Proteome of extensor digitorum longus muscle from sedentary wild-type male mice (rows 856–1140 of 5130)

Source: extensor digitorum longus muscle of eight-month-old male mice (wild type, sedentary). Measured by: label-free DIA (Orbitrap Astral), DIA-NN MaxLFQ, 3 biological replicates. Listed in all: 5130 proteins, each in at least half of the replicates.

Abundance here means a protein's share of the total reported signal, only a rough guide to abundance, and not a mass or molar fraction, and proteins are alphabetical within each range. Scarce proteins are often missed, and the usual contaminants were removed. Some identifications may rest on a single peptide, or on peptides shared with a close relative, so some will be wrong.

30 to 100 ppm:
symbol	protein_name
Aars1	Alanine--tRNA ligase, cytoplasmic
Abcb7	Iron-sulfur clusters transporter ABCB7, mitochondrial
Abcb8	Mitochondrial potassium channel ATP-binding subunit
Abce1	ATP-binding cassette sub-family E member 1
Abhd11	sn-1-specific diacylglycerol lipase ABHD11
Acad10	Acyl-CoA dehydrogenase family member 10
Acad12	Acyl-Coenzyme A dehydrogenase family, member 12
Acat2	Acetyl-CoA acetyltransferase, cytosolic
Actr2	Actin-related protein 2
Acyp1	Acylphosphatase-1
Ado	2-aminoethanethiol dioxygenase
Adprh	ADP-ribosylhydrolase ARH1
Afg3l2	Mitochondrial inner membrane m-AAA protease component AFG3L2
Agpat3	1-acyl-sn-glycerol-3-phosphate acyltransferase gamma
Aimp1	Aminoacyl tRNA synthase complex-interacting multifunctional protein 1
Aimp2	Aminoacyl tRNA synthase complex-interacting multifunctional protein 2
Ak4	Adenylate kinase 4, mitochondrial
Akr1a1	Aldo-keto reductase family 1 member A1
Akr1e2	1,5-anhydro-D-fructose reductase
Ank1	Ankyrin-1
Anp32a/Anp32b	Acidic leucine-rich nuclear phosphoprotein 32 family member A
Anxa4	Annexin A4
Ap2b1	AP-2 complex subunit beta
Apeh	Acylamino-acid-releasing enzyme
Apmap	Adipocyte plasma membrane-associated protein
Arl6ip5	PRA1 family protein 3
Armt1	Damage-control phosphatase ARMT1
Atp1a1	Sodium/potassium-transporting ATPase subunit alpha-1
Atp5if1	ATPase inhibitor, mitochondrial
Auh	Methylglutaconyl-CoA hydratase, mitochondrial
Bcap31	B-cell receptor-associated protein 31
Bckdhb	2-oxoisovalerate dehydrogenase subunit beta, mitochondrial
Blmh	Bleomycin hydrolase
Blvrb	Flavin reductase (NADPH)
Bnip3	BCL2/adenovirus E1B 19 kDa protein-interacting protein 3
Cacng6	Voltage-dependent calcium channel gamma-6 subunit
Camk2g	Calcium/calmodulin-dependent protein kinase type II subunit gamma
Canx	Calnexin
Capn3	Calpain-3
Cars1	Cysteine--tRNA ligase, cytoplasmic
Cbr4	3-oxoacyl-[acyl-carrier-protein] reductase
Cct2	T-complex protein 1 subunit beta
Cct3	T-complex protein 1 subunit gamma
Cct6a/Cct6b	T-complex protein 1 subunit zeta
Cct7	T-complex protein 1 subunit eta
Cdc42	Cell division control protein 42 homolog
Cdh13	Cadherin-13
Cdv3	Protein CDV3
Ces1d	Carboxylesterase 1D
Cmya5	Cardiomyopathy-associated protein 5
Cnp	2',3'-cyclic-nucleotide 3'-phosphodiesterase
Cobl	Protein cordon-bleu
Col18a1	Collagen alpha-1(XVIII) chain
Col4a1	Collagen alpha-1(IV) chain
Comt	Catechol O-methyltransferase
Cops2	COP9 signalosome complex subunit 2
Cops4	COP9 signalosome complex subunit 4
Cops5	COP9 signalosome complex subunit 5
Cox6a2	Cytochrome c oxidase subunit 6A2, mitochondrial
Cpa3	Mast cell carboxypeptidase A
Crip1	Cysteine-rich protein 1
Crip2	Cysteine-rich protein 2
Csde1	Cold shock domain-containing protein E1
Cst3	Cystatin-C
Dctn2	Dynactin subunit 2
Ddt	D-dopachrome decarboxylase
Ddx17/Ddx5/Ddx3y/…	Probable ATP-dependent RNA helicase DDX17
Ddx39a/Ddx39b	ATP-dependent RNA helicase DDX39A
Ddx39b	Spliceosome RNA helicase Ddx39b
Ddx3y/Ddx3x	ATP-dependent RNA helicase DDX3Y
Ddx5	Probable ATP-dependent RNA helicase DDX5
Dnajc25	DnaJ homolog subfamily C member 25
Dtna	Dystrobrevin alpha
Dync1li1	Cytoplasmic dynein 1 light intermediate chain 1
Dysf	Dysferlin
Eci2	Enoyl-CoA delta isomerase 2
Ehbp1l1	EH domain-binding protein 1-like protein 1
Ehd1	EH domain-containing protein 1
Eif3e	Eukaryotic translation initiation factor 3 subunit E
Eif4b	Eukaryotic translation initiation factor 4B
Eml1	Echinoderm microtubule-associated protein-like 1
Ephx1	Epoxide hydrolase 1
Esam	Endothelial cell-selective adhesion molecule
Ethe1	Persulfide dioxygenase ETHE1, mitochondrial
F13a1	Coagulation factor XIII A chain
Fasn	Fatty acid synthase
Fat1	FAT atypical cadherin 1
Fbl	rRNA 2'-O-methyltransferase fibrillarin
Fis1	Mitochondrial fission 1 protein
Fitm2	Acyl-coenzyme A diphosphatase FITM2
Ftl1	Ferritin light chain 1
Ganab	Neutral alpha-glucosidase AB
Glul	Glutamine synthetase
Gpc1	Glypican-1
Gps1	COP9 signalosome complex subunit 1
Gpt	Alanine aminotransferase 1
Gpx1	Glutathione peroxidase 1
Hagh	Hydroxyacylglutathione hydrolase, mitochondrial
Hars1	Histidine--tRNA ligase, cytoplasmic
Hdgf	Hepatoma-derived growth factor
Hmgcl	Hydroxymethylglutaryl-CoA lyase, mitochondrial
Hnrnpa1	Heterogeneous nuclear ribonucleoprotein A1
Hnrnpa3	Heterogeneous nuclear ribonucleoprotein A3
Hnrnpc	Heterogeneous nuclear ribonucleoproteins C1/C2
Hnrnpl	Heterogeneous nuclear ribonucleoprotein L
Hnrnpm	Heterogeneous nuclear ribonucleoprotein M
Hspa4	Heat shock 70 kDa protein 4
Hspb2	Heat shock protein beta-2
Iars1	Isoleucine--tRNA ligase, cytoplasmic
Iars2	Isoleucine--tRNA ligase, mitochondrial
Ide	Insulin-degrading enzyme
Igha	Immunoglobulin heavy constant alpha
Ighg3	Immunoglobulin heavy constant gamma 3
Ighv1-82	Immunoglobulin heavy variable 1-82
Ipo5	Importin-5
Isoc1	Isochorismatase domain-containing protein 1
Itga7	Integrin alpha-7
Itgb6	Integrin beta-6
Itpa	Inosine triphosphate pyrophosphatase
Kpna3	Importin subunit alpha-4
Kpnb1	Importin subunit beta-1
Kyat1	Kynurenine--oxoglutarate transaminase 1
Kyat3	Kynurenine--oxoglutarate transaminase 3
Lamtor3	Ragulator complex protein LAMTOR3
Lap3	Cytosol aminopeptidase
Lcmt1	Leucine carboxyl methyltransferase 1
Letm1	Mitochondrial proton/calcium exchanger protein
Lta4h	Leukotriene A-4 hydrolase
Macroh2a1	Core histone macro-H2A.1
Maob	Amine oxidase [flavin-containing] B
Map2k6	Dual specificity mitogen-activated protein kinase kinase 6
Map4	Microtubule-associated protein 4
Mapk14	Mitogen-activated protein kinase 14
Mapt	Microtubule-associated protein tau
Mat2a	S-adenosylmethionine synthase isoform type-2
Mcu	Calcium uniporter protein, mitochondrial
Me3	NADP-dependent malic enzyme, mitochondrial
Memo1	Protein MEMO1
Mfap4	Microfibril-associated glycoprotein 4
Mfn2/Mfn1	Mitofusin-2
Mgst1	Microsomal glutathione S-transferase 1
Mmab	Corrinoid adenosyltransferase MMAB
Msrb3	Methionine-R-sulfoxide reductase B3, mitochondrial
mt-Nd2	NADH-ubiquinone oxidoreductase chain 2
Mtap	S-methyl-5'-thioadenosine phosphorylase
Mtnd4	NADH-ubiquinone oxidoreductase chain 4
Mtnd5	NADH-ubiquinone oxidoreductase chain 5
Mug1	Murinoglobulin-1
Myh10/Myh9	Myosin-10
Myl12b/Myl9	Myosin regulatory light chain 12B
Myl2/Myl10	Myosin regulatory light chain 2, ventricular/cardiac muscle isoform
Myoc	Myocilin
Myoz2	Myozenin-2
Nars1	Asparagine--tRNA ligase, cytoplasmic
Naxd	ATP-dependent (S)-NAD(P)H-hydrate dehydratase
Ndufb1	NADH dehydrogenase [ubiquinone] 1 beta subcomplex subunit 1
Nefm	Neurofilament medium polypeptide
Nit1	Deaminated glutathione amidase
Nptn	Neuroplastin
Nrdc	Nardilysin
Nt5c3a	Cytosolic 5'-nucleotidase 3A
Nt5dc3	5'-nucleotidase domain-containing protein 3
Pa2g4	Proliferation-associated protein 2G4
Pak1/Pak3/Pak2	Serine/threonine-protein kinase PAK 1
Parp14	Protein mono-ADP-ribosyltransferase PARP14
Pcbp1	Poly(rC)-binding protein 1
Pcbp2	Poly(rC)-binding protein 2
Pcbp3/Pcbp1/Pcbp2	Poly(rC)-binding protein 3
Pcyox1	Prenylcysteine oxidase 1
Pcyt1a	Choline-phosphate cytidylyltransferase A
Pdcd6	Programmed cell death protein 6
Pfdn6	Prefoldin subunit 6
Phospho1	Phosphoethanolamine/phosphocholine phosphatase
Pi4ka	Phosphatidylinositol 4-kinase alpha
Plaa	Phospholipase A-2-activating protein
Pmm2	Phosphomannomutase 2
Pon3	Serum paraoxonase/lactonase 3
Ppm1b	Protein phosphatase 1B
Ppp2r2a	Serine/threonine-protein phosphatase 2A 55 kDa regulatory subunit B alpha isoform
Prkag1	5'-AMP-activated protein kinase subunit gamma-1
Prkar1b/Prkar1a	cAMP-dependent protein kinase type I-beta regulatory subunit
Prkcq	Protein kinase C theta type
Prkcsh	Glucosidase 2 subunit beta
Prxl2a	Peroxiredoxin-like 2A
Prxl2b	Prostamide/prostaglandin F synthase
Psap	Prosaposin
Psma2	Proteasome subunit alpha type-2
Psmb1	Proteasome subunit beta type-1
Psmb5	Proteasome subunit beta type-5
Psmb6	Proteasome subunit beta type-6
Psmb7	Proteasome subunit beta type-7
Psmc6	26S proteasome regulatory subunit 10B
Psmd11	26S proteasome non-ATPase regulatory subunit 11
Psmd12	26S proteasome non-ATPase regulatory subunit 12
Psmd14	26S proteasome non-ATPase regulatory subunit 14
Psmd6	26S proteasome non-ATPase regulatory subunit 6
Psmd7	26S proteasome non-ATPase regulatory subunit 7
Psme1	Proteasome activator complex subunit 1
Ptges3	Prostaglandin E synthase 3
Ptgr2	Prostaglandin reductase 2
Ptgr3	Prostaglandin reductase-3
Pura	Transcriptional activator protein Pur-alpha
Rab12	Ras-related protein Rab-12
Rab21	Ras-related protein Rab-21
Rab5a	Ras-related protein Rab-5A
Rab5b	Ras-related protein Rab-5B
Rabggta	Geranylgeranyl transferase type-2 subunit alpha
Rap1a/Rap1b	Ras-related protein Rap-1A
Rbm24/Rbm38	RNA-binding protein 24
Rcsd1	CapZ-interacting protein
Rpl11	Large ribosomal subunit protein uL5
Rpl18	Large ribosomal subunit protein eL18
Rpl22	Large ribosomal subunit protein eL22
Rpl35	Large ribosomal subunit protein uL29
Rpl36	Large ribosomal subunit protein eL36
Rpl36a	Large ribosomal subunit protein eL42
Rpl38	Large ribosomal subunit protein eL38
Rpl9	Large ribosomal subunit protein uL6
Rpn2	Dolichyl-diphosphooligosaccharide--protein glycosyltransferase subunit 2
Rps17	Small ribosomal subunit protein eS17
Rras/Rras2	Ras-related protein R-Ras
Rrp8	Ribosomal RNA-processing protein 8
RtcA	RNA 3'-terminal phosphate cyclase
Sae1	SUMO-activating enzyme subunit 1
Sars1	Serine--tRNA ligase, cytoplasmic
Scaf1	Splicing factor, arginine/serine-rich 19
Scn4a	Sodium channel protein type 4 subunit alpha
Sec22b	Vesicle-trafficking protein SEC22b
Selenot	Thioredoxin reductase-like selenoprotein T
Serpina1e	Alpha-1-antitrypsin 1-5
Sgcg	Gamma-sarcoglycan
Sh3kbp1	SH3 domain-containing kinase-binding protein 1
Slc27a1	Long-chain fatty acid transport protein 1
Slc41a3	Solute carrier family 41 member 3
Snrpb	Small nuclear ribonucleoprotein-associated protein B
Spryd4	SPRY domain-containing protein 4
Sptan1	Spectrin alpha chain, non-erythrocytic 1
Sptb	Spectrin beta chain, erythrocytic
Sptbn1	Spectrin beta chain, non-erythrocytic 1
Sqor	Sulfide:quinone oxidoreductase, mitochondrial
Sri	Sorcin
Srprb	Signal recognition particle receptor subunit beta
Sspn	Sarcospan
Ssr1	Translocon-associated protein subunit alpha
St13	Hsc70-interacting protein
Strap	Serine-threonine kinase receptor-associated protein
Suclg2	Succinate--CoA ligase [GDP-forming] subunit beta, mitochondrial
Swap70	Switch-associated protein 70
Taco1	Translational activator of cytochrome c oxidase 1
Taldo1	Transaldolase
Tapt1	Transmembrane anterior posterior transformation protein 1
Tcp1	T-complex protein 1 subunit alpha
Tfam	Transcription factor A, mitochondrial
Tfg	TFG protein
Thop1	Thimet oligopeptidase
Tmco1	Calcium load-activated calcium channel
Tmed10	Transmembrane emp24 domain-containing protein 10
Tmed2	Transmembrane emp24 domain-containing protein 2
Tmed4	Transmembrane emp24 domain-containing protein 4
Tmed9	Transmembrane emp24 domain-containing protein 9
Tmem11	Transmembrane protein 11, mitochondrial
Tmem126a	Transmembrane protein 126A
Tmem143	Transmembrane protein 143
Tmx3	Protein disulfide-isomerase TMX3
Tns1	Tensin-1
Tnxb	Tenascin XB
Tor1aip1	Torsin-1A-interacting protein 1
Trap1	Heat shock protein 75 kDa, mitochondrial
Tspan8	Tetraspanin-8
Tst	Thiosulfate sulfurtransferase
Twf1/Twf2	Twinfilin-1
Ube2d1	Ubiquitin-conjugating enzyme E2 D1
Ube2k	Ubiquitin-conjugating enzyme E2 K
Ube2m	NEDD8-conjugating enzyme Ubc12
Uchl3	Ubiquitin carboxyl-terminal hydrolase isozyme L3
Ufc1	Ubiquitin-fold modifier-conjugating enzyme 1
Ufd1	Ubiquitin recognition factor in ER-associated degradation protein 1
Uri1	Unconventional prefoldin RPB5 interactor
Vat1	Synaptic vesicle membrane protein VAT-1 homolog
Vldlr	Very low-density lipoprotein receptor
Vps35	Vacuolar protein sorting-associated protein 35
Vwa8	von Willebrand factor A domain-containing protein 8
Yars1	Tyrosine--tRNA ligase, cytoplasmic
Ywhah	14-3-3 protein eta
Zmpste24	CAAX prenyl protease 1 homolog